## PMA1 Plasma membrane ATPase 1 in Saccharomyces cerevisiae

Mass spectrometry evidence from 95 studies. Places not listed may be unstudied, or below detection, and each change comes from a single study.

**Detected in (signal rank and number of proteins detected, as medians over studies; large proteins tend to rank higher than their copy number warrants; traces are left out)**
• colonies  no. 48 of 2500 (1 study)
• cultured cells  no. 58 of 3000 (72 studies, middle half 24 to 170)
• meiotic cells  no. 120 of 2600 (1 study)

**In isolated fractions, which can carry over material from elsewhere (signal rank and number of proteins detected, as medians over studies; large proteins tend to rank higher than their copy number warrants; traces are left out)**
• cultured cells, vacuolar membrane  no. 1 of 2600 (1 study)
• cultured cells, chromatin  no. 3 of 4000 (1 study)
• cultured cells, insoluble fraction  no. 5 of 3200 (1 study)
• cultured cells, nucleus  no. 8 of 3400 (2 studies, 2 to 14)
• cultured cells, vacuoles  no. 9 of 1200 (3 studies, 6 to 11)
• cultured cells, ribosomes  no. 15 of 1900 (1 study)
• cultured cells, carbonate-washed membranes  no. 41 of 2900 (1 study)
• cultured cells, crude membranes  no. 170 of 3500 (1 study)
• cultured cells, mitochondria  no. 130 of 1100 (3 studies, 82 to 330)
• cultured cells, ER membranes, Rtn1 immunoisolation  no. 160 of 1600 (1 study)

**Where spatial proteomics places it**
• plasma membrane  yeast cells

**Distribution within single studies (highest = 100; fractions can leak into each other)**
• fractions of cultured cells: ER membranes, Rtn1 immunoisolation 100, carbonate-washed membranes 97, crude membranes 47, whole 21
• fractions of cultured cells: 100 kDa filter retentate 100, 50 kDa filter retentate 2, 30 kDa filter retentate 1

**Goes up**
• Saccharomyces cerevisiae chemostat cultures at dilution rate 0.2 per hour | nitrogen limitation (C/N 30) vs carbon limitation | 1.6x (n=2)
• Saccharomyces cerevisiae chemostat cultures at dilution rate 0.2 per hour | nitrogen limitation (C/N 50) vs carbon limitation | 1.8x (n=2)
• Saccharomyces cerevisiae chemostat cultures at dilution rate 0.2 per hour | nitrogen limitation (C/N 115) vs carbon limitation | 2.3x (n=2)
• glucose-limited chemostat cultures of Saccharomyces cerevisiae CEN.PK113-7D | two-compartment scale-down system with glucose gradients vs single well-mixed chemostat | 1.5x (n=18)
• Saccharomyces cerevisiae bioethanol strain Ethanol Red grown in anaerobic glucose-limited chemostats | 12 °C vs 30 °C | 9.1x (n=3)

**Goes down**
• chromatin fraction of alpha-factor G1-arrested Saccharomyces cerevisiae cells | Zeocin vs untreated, in wild-type cells | 1.3x (n=3)
• clarified lysate of Saccharomyces cerevisiae BY4742 cells from log-phase culture | desiccated and rehydrated soluble fraction vs total lysate | 16x (n=3)
• Saccharomyces cerevisiae cells | ethanol vs glucose as carbon source, wild type | 3.4x (n=4)

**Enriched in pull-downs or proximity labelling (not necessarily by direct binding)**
• anti-GFP pull-downs from Saccharomyces cerevisiae cells expressing GFP or GFP-Sgt1 | GFP-Sgt1 pull-down vs GFP alone, after heat shock at 42 °C for 30 min | 2.3x (n=4)
• FTP affinity purifications from Saccharomyces cerevisiae cells | wild-type uS5-FTP pull-down vs FTP alone | 5x (n=4)
• Xrn1-TAP affinity purifications from Saccharomyces cerevisiae (BY4741 background) vs total cell extracts of Saccharomyces cerevisiae Xrn1-TAP strain (BY4741 background) | Xrn1-TAP eluate vs total cell extract, post-diauxic shift | 3.2x (n=3)
• anti-GFP pull-downs from phosphate-starved (8 h) Saccharomyces cerevisiae cells | Atg11-3GFP pull-down vs GFP alone | 2.8x (n=4)

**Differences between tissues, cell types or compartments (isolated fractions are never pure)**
• Saccharomyces cerevisiae cells expressing Elo3 bait grown in SCD complete medium | Elo3-isolated ER membranes vs whole cell lysate | 9.7x higher (n=3)
• Saccharomyces cerevisiae cells expressing Rtn1 bait grown in SCD complete medium | Rtn1-isolated ER membranes vs whole cell lysate | 11x higher (n=3)

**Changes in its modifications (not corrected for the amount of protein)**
• S10 phosphorylation (P05030): Saccharomyces cerevisiae cells grown in synthetic dextrose complete medium | rapamycin for 1 h vs untreated, in npr1 deletion cells | 1.7x lower (n=3)
• S10 phosphorylation (P05030): Saccharomyces cerevisiae wild-type cells grown in synthetic dextrose complete medium | nitrogen starvation vs exponential growth, wild type | 3.3x lower (n=6)
• S12 phosphorylation (P05030): Saccharomyces cerevisiae cells grown in synthetic dextrose complete medium | rapamycin for 1 h vs untreated, in npr1 deletion cells | 1.7x lower (n=3)
• S12 phosphorylation (P05030): Saccharomyces cerevisiae wild-type cells grown in synthetic dextrose complete medium | nitrogen starvation vs exponential growth, wild type | 7.1x lower (n=6)
• S12 phosphorylation (P05030): Saccharomyces cerevisiae BY4741 cells | starvation vs exponential growth | quantified only in Exponential (n=2)
• S14 phosphorylation (P05030): Saccharomyces cerevisiae wild-type cells grown in synthetic dextrose complete medium | nitrogen starvation vs exponential growth, wild type | 4.6x lower (n=6)
• S15 phosphorylation (P05030): Saccharomyces cerevisiae wild-type cells grown in synthetic dextrose complete medium | nitrogen starvation vs exponential growth, wild type | 10x lower (n=6)
• S15 phosphorylation (P05030): Saccharomyces cerevisiae BY4741 cells | starvation vs exponential growth | 67x lower (n=2)
• S17 phosphorylation (P05030): Saccharomyces cerevisiae cells grown in synthetic dextrose complete medium | rapamycin for 1 h vs untreated, in npr1 deletion cells | 1.5x lower (n=3)
• S17 phosphorylation (P05030): Saccharomyces cerevisiae wild-type cells grown in synthetic dextrose complete medium | nitrogen starvation vs exponential growth, wild type | 7.1x lower (n=6)
• S464 phosphorylation (P05030): Saccharomyces cerevisiae cells grown in SD medium | 8 days of starvation vs exponential growth, both untreated | 3.3x higher (n=3)
• S5 phosphorylation (P05030): Saccharomyces cerevisiae wild-type cells grown in synthetic dextrose complete medium | nitrogen starvation vs exponential growth, wild type | 4.2x lower (n=6)
• S6 phosphorylation (P05030): Saccharomyces cerevisiae wild-type cells grown in synthetic dextrose complete medium | nitrogen starvation vs exponential growth, wild type | 4.2x lower (n=6)
• S7 phosphorylation (P05030): Saccharomyces cerevisiae wild-type cells grown in synthetic dextrose complete medium | nitrogen starvation vs exponential growth, wild type | 6.4x lower (n=6)
• S8 phosphorylation (P05030): Saccharomyces cerevisiae wild-type cells grown in synthetic dextrose complete medium | nitrogen starvation vs exponential growth, wild type | 7.6x lower (n=6)
• S899 phosphorylation (P05030): Saccharomyces cerevisiae BY4741 cells | starvation vs exponential growth | 2.4x higher (n=2)
• S9 phosphorylation (P05030): Saccharomyces cerevisiae wild-type cells grown in synthetic dextrose complete medium | nitrogen starvation vs exponential growth, wild type | 2.7x lower (n=6)
• S9 phosphorylation (P05030): Saccharomyces cerevisiae BY4741 cells | starvation vs exponential growth | quantified only in Exponential (n=2)
• S911 phosphorylation (P05030): Saccharomyces cerevisiae cells grown in SD medium | 8 days of starvation vs exponential growth, both untreated | 3.3x higher (n=3)
• S911 phosphorylation (P05030): Saccharomyces cerevisiae cells grown in SD medium | heat shock vs exponential growth, both untreated | 1.9x higher (n=3)
• S911 phosphorylation (P05030): Saccharomyces cerevisiae wild-type cells grown in synthetic dextrose complete medium | nitrogen starvation vs exponential growth, wild type | 1.6x lower (n=6)
• S911 phosphorylation (P05030): Saccharomyces cerevisiae BY4741 cells | starvation vs exponential growth | 4.3x higher (n=2)
• T647 phosphorylation (P05030): Saccharomyces cerevisiae cells grown in SD medium | 8 days of starvation vs exponential growth, both untreated | quantified only in day 8 untreated (n=3)
• T912 phosphorylation (P05030): Saccharomyces cerevisiae BY4741 cells | starvation vs exponential growth | 1.9x lower (n=2)
• T918 phosphorylation (P05030): Saccharomyces cerevisiae BY4741 cells | starvation vs exponential growth | 1.7x lower (n=2)